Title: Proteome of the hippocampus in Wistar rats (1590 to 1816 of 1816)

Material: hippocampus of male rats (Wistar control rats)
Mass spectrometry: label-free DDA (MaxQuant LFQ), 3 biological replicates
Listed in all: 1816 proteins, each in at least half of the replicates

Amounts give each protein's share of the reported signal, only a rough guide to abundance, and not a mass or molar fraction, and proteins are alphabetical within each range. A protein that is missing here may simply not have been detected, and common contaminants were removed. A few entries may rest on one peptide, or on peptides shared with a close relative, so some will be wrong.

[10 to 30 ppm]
gene_name	accession	description
Abhd10	Q5I0K5	Palmitoyl-protein thioesterase ABHD10, mitochondrial
Adrm1	Q9JMB5	Proteasomal ubiquitin receptor ADRM1
Anp32e	Q5XIE0	Acidic leucine-rich nuclear phosphoprotein 32 family member E
Capza1	B2GUZ5	F-actin-capping protein subunit alpha-1
Clu	P05371	Clusterin
Coasy	Q5XIA5	Bifunctional coenzyme A synthase
Commd9	Q3MIE7	COMM domain containing 9
Ctnnd2	O35116	Catenin delta-2
Cyp46a1	F7EN52	Cyp46a1 protein
Elavl2/Elavl4	Q8CH84	ELAV-like protein 2
Enah	Q5XHX3	Protein enabled homolog
Erlec1	D3ZF97	Endoplasmic reticulum lectin
Fn3k	D3ZZU8	protein-ribulosamine 3-kinase
Fsd1l	A0A0G2JZ60	Fibronectin type III and SPRY domain containing 1-like
Gng10	Q3KRE3	Guanine nucleotide-binding protein subunit gamma
Gsta6	Q6AXY0	Glutathione S-transferase A6
Iars1	F1LS86	Isoleucine--tRNA ligase, cytoplasmic
Man2c1	P21139	Alpha-mannosidase 2C1
Map1s	P0C5W1	Microtubule-associated protein 1S
Ncl	P13383	Nucleolin
Ppp2r5b	Q80W83	Serine/threonine-protein phosphatase 2A 56 kDa regulatory subunit beta isoform
Psme2	Q63798	Proteasome activator complex subunit 2
Q5XIM0	Q5XIM0	
Q6P9W2	Q6P9W2	
Rabggtb	Q08603	Geranylgeranyl transferase type-2 subunit beta
Sae1	Q6AXQ0	SUMO-activating enzyme subunit 1
Setd7	D4ADE5	Histone-lysine N-methyltransferase SETD7
Tmx1	Q52KJ9	Thioredoxin-related transmembrane protein 1
Trappc10	F1MAQ4	Trafficking protein particle complex subunit 10
Ttyh3	D4A383	Protein tweety homolog
Tubal3	F1LUM5	Tubulin alpha chain

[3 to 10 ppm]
gene	accession	description
Abhd11	D3ZXK4	sn-1-specific diacylglycerol lipase ABHD11
Acaa2	P13437	3-ketoacyl-CoA thiolase, mitochondrial
Akap7	Q6JP77	A-kinase anchor protein 7 isoforms delta and gamma
Aldh3a2/Aldh3a1	P30839	Aldehyde dehydrogenase family 3 member A2
Ankmy2	A0A0G2K8N6	Ankyrin repeat and MYND domain-containing protein 2
Apba2	O35431	Amyloid-beta A4 precursor protein-binding family A member 2
Apbb1	P46933	Amyloid beta precursor protein binding family B member 1
Apeh	P13676	Acylamino-acid-releasing enzyme
Arfgef2/Arfgef1	Q7TSU1	Brefeldin A-inhibited guanine nucleotide-exchange protein 2
Arl1	P61212	ADP-ribosylation factor-like protein 1
Atg7	Q641Y5	Ubiquitin-like modifier-activating enzyme ATG7
Avl9	D3ZVU6	AVL9 cell migration associated
B2GUX5	B2GUX5	
Btbd8	D4A0X3	BTB/POZ domain-containing protein 8
Bzw1	Q6P7P5	eIF5-mimic protein 2
Cacna2d3	Q8CFG5	Voltage-dependent calcium channel subunit alpha-2/delta-3
Cacnb3	P54287	Voltage-dependent L-type calcium channel subunit beta-3
Cacnb4/Cacnb1/Cacnb2	D4A055	Voltage-dependent L-type calcium channel subunit beta-4
Camkk2	O88831	Calcium/calmodulin-dependent protein kinase kinase 2
Cars1	G3V9K0	Cysteine--tRNA ligase, cytoplasmic
Cars2	B2GV57	Probable cysteine--tRNA ligase, mitochondrial
Ccar2	F1LM55	Cell cycle and apoptosis regulator 2
Cdc42ep4	B1WC33	CDC42 effector protein 4
Cdh2	Q9Z1Y3	Cadherin-2
Cdk18/Cdk17	O35832	Cyclin-dependent kinase 18
Chkb	O54783	Choline/ethanolamine kinase
Chrm1	P08482	Muscarinic acetylcholine receptor M1
Cntfr	Q08406	Ciliary neurotrophic factor receptor subunit alpha
Comtd1	D3ZM21	Catechol-O-methyltransferase domain containing 1
Copb2	O35142	Coatomer subunit beta'
Copg1	Q4AEF8	Coatomer subunit gamma-1
Cops7b	D3ZU52	COP9 signalosome subunit 7B
Cops8	Q6P4Z9	COP9 signalosome complex subunit 8
Cp	P13635	Ceruloplasmin
Cpne7	H1UBN0	Copine-7
Cpq	Q6IRK9	Carboxypeptidase Q
Cryz	Q6AYT0	Quinone oxidoreductase
Ctnna1	Q5U302	Catenin alpha-1
Ctps1	B1WC02	CTP synthase
Dag1	F1M8K0	Dystroglycan 1
Dagla	Q5YLM1	Diacylglycerol lipase-alpha
Ddx4	Q64060	Probable ATP-dependent RNA helicase DDX4
Dennd10	F1LNS2	DENN domain containing 10
Dgkh	D3ZSZ6	Diacylglycerol kinase
Diras1	D4A304	DIRAS family GTPase 1
Dmd	P11530	Dystrophin
Dnajb11	Q6TUG0	DnaJ homolog subfamily B member 11
Ech1	Q62651	Delta(3,5)-Delta(2,4)-dienoyl-CoA isomerase, mitochondrial
Eif1a	Q6VV72	Eukaryotic translation initiation factor 1A
Eif3c	B5DFC8	Eukaryotic translation initiation factor 3 subunit C
Eif3e	Q641X8	Eukaryotic translation initiation factor 3 subunit E
Eif3l	G3V7G9	Eukaryotic translation initiation factor 3 subunit L
Eif4e	P63074	Eukaryotic translation initiation factor 4E
Eif4g3	D4A554	Eukaryotic translation initiation factor 4 gamma, 3
Eipr1	Q5PPK9	EARP and GARP complex-interacting protein 1
Elmod1	D3ZDJ3	ELMO domain containing 1
Eml2	Q6P6T4	Echinoderm microtubule-associated protein-like 2
Ensa/Arpp19	P60841	Alpha-endosulfine
Etf1	Q5U2Q7	Eukaryotic peptide chain release factor subunit 1
Exoc4	Q62824	Exocyst complex component 4
Exoc5	P97878	Exocyst complex component 5
Exoc7	O54922	Exocyst complex component 7
Exoc8	O54924	Exocyst complex component 8
Faf2	Q5BK32	FAS-associated factor 2
Fga	P06399	Fibrinogen alpha chain
Fkbp1b	P97534	Peptidyl-prolyl cis-trans isomerase FKBP1B
Fnbp1	Q8R511	Formin-binding protein 1
Fxn	D3ZYW7	Frataxin, mitochondrial
Gamt	P10868	Guanidinoacetate N-methyltransferase
Gmds	Q3MHS7	GDP-mannose 4,6 dehydratase
Gmppa	Q5XIC1	Mannose-1-phosphate guanylyltransferase regulatory subunit alpha
Gnai3	P08753	Guanine nucleotide-binding protein G(i) subunit alpha-3
Gng13	G3V8Y0	G protein subunit gamma 13
Gpr37	Q9QYC6	Prosaposin receptor GPR37
Hid1	D4A0C3	HID1 domain containing
Hmgcl	P97519	Hydroxymethylglutaryl-CoA lyase, mitochondrial
Hnrnpc	G3V9R8	Heterogeneous nuclear ribonucleoprotein C
Iqsec1	A0A0G2JUG7	IQ motif and SEC7 domain-containing protein 1
Isoc1	Q6I7R3	Isochorismatase domain-containing protein 1
Isyna1	Q6AYK3	Inositol-3-phosphate synthase 1
Kcnip4	Q99MG9	Kv channel-interacting protein 4
Kcnj10	P49655	ATP-sensitive inward rectifier potassium channel 10
Kctd4	D3ZXL9	Potassium channel tetramerization domain containing 4
Khdrbs1/Khdrbs3/Khdrbs2	Q91V33	KH domain-containing, RNA-binding, signal transduction-associated protein 1
Kif1a/Kif1b	F1M4A4	Kinesin-like protein KIF1A
Kpna1/Kpna5	P83953	Importin subunit alpha-5
Ktn1	D4A4Z9	Kinectin 1
Lin7c	Q792I0	Protein lin-7 homolog C
Lingo1	Q562A6	Lingo1 protein
Llgl1	Q8K4K5	Lethal(2) giant larvae protein homolog 1
Lmbrd2	D3ZUP8	LMBR1 domain containing 2
Lnpk	A0JN29	Endoplasmic reticulum junction formation protein lunapark
Lrrc47	F1LT49	Leucine rich repeat containing 47
Lyrm7	B4F7A1	Complex III assembly factor LYRM7
Lysmd1	Q5HZA4	LysM and putative peptidoglycan-binding domain-containing protein 1
Manf	P0C5H9	Mesencephalic astrocyte-derived neurotrophic factor
Me2	D3ZJH9	Malic enzyme
Mesd	Q5U2R7	LRP chaperone MESD
Mfn2	Q8R500	Mitofusin-2
Msra	Q923M1	Mitochondrial peptide methionine sulfoxide reductase
Mt-co1	P05503	Cytochrome c oxidase subunit 1
Mtfr1l	Q5XII9	Mitochondrial fission regulator 1-like
Mtx1	B0BN02	Metaxin-1
Nadk2	Q1HCL7	NAD kinase 2, mitochondrial
Necab1	Q9ESB5	N-terminal EF-hand calcium-binding protein 1
Nedd4l	F1LRN8	HECT-type E3 ubiquitin transferase
Nf1	P97526	Neurofibromin
Nol3	Q62881	Nucleolar protein 3
Nos1	P29476	Nitric oxide synthase 1
Nudt11	D3ZYH3	Diphosphoinositol polyphosphate phosphohydrolase 3-alpha
Nudt9	Q5XIG0	ADP-ribose pyrophosphatase, mitochondrial
Opalin	Q56A26	Opalin
Osbpl1a	Q8K4M9	Oxysterol-binding protein-related protein 1
Ostf1	Q6P686	Osteoclast-stimulating factor 1
Pacsin2	Q9QY17	Protein kinase C and casein kinase substrate in neurons 2 protein
Paip1	A0A0G2JVP5	Polyadenylate-binding protein-interacting protein 1
Pank4	Q923S8	4'-phosphopantetheine phosphatase
Pfdn2	B0BN18	Prefoldin subunit 2
Pfdn4	M0R5N4	Prefoldin subunit 4
Pgp	D3ZDK7	Glycerol-3-phosphate phosphatase
Phactr1	P62024	Phosphatase and actin regulator 1
Pik3c3	O88763	Phosphatidylinositol 3-kinase catalytic subunit type 3
Pitpnm2	A0A0G2JW50	Phosphatidylinositol transfer protein, membrane-associated 2
Plppr2	Q6W5G4	Phospholipid phosphatase-related protein type 2
Plxna3	D3ZPX4	Plexin-A3
Por	P00388	NADPH--cytochrome P450 reductase
Ppih	D4A5R0	Peptidyl-prolyl cis-trans isomerase
Ppp1r12a	Q10728	Protein phosphatase 1 regulatory subunit 12A
Ppp6r3	D3ZBT9	Protein phosphatase 6, regulatory subunit 3
Prex1	D3ZS72	Phosphatidylinositol-3,4,5-trisphosphate-dependent Rac exchange factor 1
Prmt5	D4A0E8	Protein arginine N-methyltransferase 5
Prodh	F1MAR6	Proline dehydrogenase
Pycr2	Q6AY23	Pyrroline-5-carboxylate reductase 2
Q5U2Q3	Q5U2Q3	Ester hydrolase C11orf54 homolog
Rab33a	D3ZCU8	small monomeric GTPase
Rab3gap2	Q5U1Z0	Rab3 GTPase-activating protein non-catalytic subunit
Rabep1	O35550	Rab GTPase-binding effector protein 1
Raf1	P11345	RAF proto-oncogene serine/threonine-protein kinase
Rap2a	Q78P65	RCG36947
Rmdn3	Q66H15	Regulator of microtubule dynamics protein 3
Rnmt	Q5U2U7	mRNA cap guanine-N(7) methyltransferase
Rpl14	Q63507	Large ribosomal subunit protein eL14
Rpl18	P12001	Large ribosomal subunit protein eL18
Rpl21	P20280	Large ribosomal subunit protein eL21
Rpl23a	P62752	Large ribosomal subunit protein uL23
Rpl8	P62919	Large ribosomal subunit protein uL2
Rps29	P62275	Small ribosomal subunit protein uS14
Ruvbl1	P60123	RuvB-like 1
Sbf1	M0RAP5	SET binding factor 1
Sdcbp	Q9JI92	Syntenin-1
Sec24c	A0A0G2JZF0	SEC24 homolog C, COPII coat complex component
Set	Q63945	Protein SET
Sf1	F1LSC3	Splicing factor 1
Slc15a2	Q63424	Solute carrier family 15 member 2
Slc25a23	A0A0G2JVD2	Mitochondrial adenyl nucleotide antiporter SLC25A23
Slc25a46	Q5EB62	Mitochondrial outer membrane protein SLC25A46
Slc27a1	P97849	Long-chain fatty acid transport protein 1
Slc4a1	P23562	Band 3 anion transport protein
Slc6a9	P28572	Sodium- and chloride-dependent glycine transporter 1
Slc7a5	Q63016	Large neutral amino acids transporter small subunit 1
Snap47	Q6P6S0	Synaptosomal-associated protein 47
Sncg	Q63544	Gamma-synuclein
Snn	P61808	Stannin
Ssb	P38656	Lupus La protein homolog
Ssbp1	P28042	Single-stranded DNA-binding protein, mitochondrial
Strn	P70483	Striatin
Strn4	B5DF70	Strn4 protein
Surf1	Q9QXU2	Surfeit locus protein 1
Syngr1	Q62876	Synaptogyrin-1
Synj2bp	Q9WVJ4	Synaptojanin-2-binding protein
Tcp11l1	F1M9Y7	T-complex 11 like 1
Tiprl	A2VCX1	TIP41-like protein
Tm9sf3	D3ZUD8	Transmembrane 9 superfamily member
Tmem263	B2RZ08	RGD1563325 protein
Tnpo2	D3ZER6	Transportin 2
Trappc3	Q5U1Z2	Trafficking protein particle complex subunit 3
Tsg101	Q6IRE4	Tumor susceptibility gene 101 protein
Ttc1	Q66H09	Tetratricopeptide repeat protein 1
Txndc12	Q498E0	Thioredoxin domain-containing protein 12
Ubr4	Q2TL32	E3 ubiquitin-protein ligase UBR4
Urod	P32362	Uroporphyrinogen decarboxylase
Vkorc1l1	Q6TEK3	Vitamin K epoxide reductase complex subunit 1-like protein 1
Vps51	F1M4I4	Vacuolar protein sorting-associated protein 51 homolog
Wasl	O08816	Actin nucleation-promoting factor WASL
Wdr77	Q4QR85	Methylosome protein WDR77
Wnk4	Q7TPK6	Serine/threonine-protein kinase WNK4
Zc2hc1a	B5DF95	Zinc finger C2HC domain-containing protein 1A
Zfp287	D4A516	Zinc finger protein 287

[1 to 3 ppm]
gene	protein_id	protein_name
Fam228a	Q5XIN5	Protein FAM228A
Fbxo7	Q68FS3	F-box only protein 7
Ilk	Q99J82	Scaffold protein ILK
Mtor	P42346	Serine/threonine-protein kinase mTOR
Pdpr	D3ZXA6	Pyruvate dehydrogenase phosphatase regulatory subunit, mitochondrial
Skic3	D3ZL50	SKI3 subunit of superkiller complex
Trappc2l	B2RYU6	Trafficking protein particle complex subunit 2-like protein
Trio	F1M0Z1	Triple functional domain protein